**Mus musculus Gk2, Glycerol kinase 2**

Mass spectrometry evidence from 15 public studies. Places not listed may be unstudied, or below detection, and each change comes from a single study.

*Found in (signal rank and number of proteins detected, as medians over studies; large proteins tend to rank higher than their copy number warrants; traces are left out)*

  testis | #390 of 4400 (7 studies, 77 to 1000)
  round spermatids | #550 of 6100 (2 studies, 260 to 830)
  sperm | #500 of 4600 (2 studies, 130 to 860)
  colon (Mus musculus with Citrobacter rodentium) | #3300 of 4700 (1 study)
  spermatogonia | #4200 of 7300 (1 study)

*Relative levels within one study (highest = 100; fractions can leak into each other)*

  hippocampus 100, striatum 95, tectum 91, cerebellum 84, down to olfactory bulb 45

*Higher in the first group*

  postnatal day 15 vs day 10, in oocytes isolated from mouse ovaries: 1.9-fold (n=6)
  zygotene vs leptotene spermatocytes, in sorted male germ cells from mouse testis: 2.2-fold (n=3)
  early diplotene vs late pachytene spermatocytes, in sorted male germ cells from mouse testis: 1.7-fold (n=3)

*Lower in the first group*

  Tmem232 knockout vs wild type, in sperm from the cauda epididymis of 8-week-old male mice: 2.2-fold (n=3)
  human aromatase overexpression (AROM+) vs wild type, in testis of 11-month-old male mice: 2.2-fold (n=3)
  Mov10l1 conditional knockout vs littermate control, in testes of adult mice: 3.6-fold (n=5)